## Canis lupus HK1 (Hexokinase 1) [A0A5F4DB28]

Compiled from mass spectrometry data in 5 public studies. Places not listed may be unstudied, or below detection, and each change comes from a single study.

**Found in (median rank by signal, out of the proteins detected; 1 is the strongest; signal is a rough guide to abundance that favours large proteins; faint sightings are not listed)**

mammary tumor | #130 of 2000 (1 study)
MDCK cells (Canis lupus familiaris with Influenza A virus) | #260 of 1300 (1 study)
SI-6 cells (Canis lupus familiaris with Influenza A virus) | #290 of 1300 (1 study)
endothelial colony-forming cells | #1000 of 7200 (1 study)

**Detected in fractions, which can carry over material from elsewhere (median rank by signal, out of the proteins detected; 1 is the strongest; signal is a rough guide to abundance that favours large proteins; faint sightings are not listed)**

distal colon, mucus | #710 of 3600 (1 study)
proximal colon, mucus | #690 of 3200 (1 study)

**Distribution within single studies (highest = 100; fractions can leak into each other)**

stomach mucus 100, proximal colon mucus 85, distal colon mucus 72, cecum mucus 40, down to jejunum mucus 4

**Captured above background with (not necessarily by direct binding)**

claudin 10b pull-down vs GFP alone — anti-GFP pull-downs from MDCK-C7 cells expressing tagged human claudins or GFP — 2.6-fold (n=4)

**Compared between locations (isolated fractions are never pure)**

proximal colon vs jejunum — gastrointestinal mucus from dogs — 24-fold higher (n=2)